== Protein arg11, mitochondrial (arg11), Schizosaccharomyces pombe ==

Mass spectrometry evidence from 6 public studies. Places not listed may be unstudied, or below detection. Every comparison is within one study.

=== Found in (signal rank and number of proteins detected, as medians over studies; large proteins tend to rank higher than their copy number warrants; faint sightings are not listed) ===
* cultured cells: no. 280 of 1800 (4 studies, 160 to 290)

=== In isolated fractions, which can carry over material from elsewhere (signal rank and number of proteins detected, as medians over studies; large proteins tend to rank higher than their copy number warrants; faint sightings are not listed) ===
* cultured cells, culture medium: no. 320 of 2800 (1 study)

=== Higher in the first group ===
* phosphate-free medium for 12 h vs before starvation — Schizosaccharomyces pombe whole-cell lysates — 1.3x
* phosphate-free medium for 24 h vs before starvation — Schizosaccharomyces pombe whole-cell lysates — 1.8x